Engineered PKS strain QD28 versus control Streptomyces albus: proteome comparison

Streptomyces albus was engineered to carry a modular polyketide synthase (PKS) combining the rimocidin loading module with a terminal thioreductase (TR), an NADPH-dependent domain that releases the polyketide chain as an aldehyde. Strain QD28 is compared here with a control strain lacking the heterologous PKS.

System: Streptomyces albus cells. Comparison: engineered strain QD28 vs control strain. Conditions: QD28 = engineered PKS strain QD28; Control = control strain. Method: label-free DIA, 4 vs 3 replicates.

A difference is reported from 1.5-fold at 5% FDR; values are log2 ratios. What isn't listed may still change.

Of 2102 proteins tested, 2 were higher and none lower in “QD28” than in “Control”.

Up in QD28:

| symbol | log2 ratio | replicates agreeing | q |
| --- | --- | --- | --- |
| PKS_TR2 | +12.2 | 4/4 | 4e-06 |
| RimA | +11.4 | 4/4 | 4e-06 |

A thioreductase-containing PKS protein and the rimocidin loading-module protein RimA rise the most, both by thousands-fold from near or below detection in the control.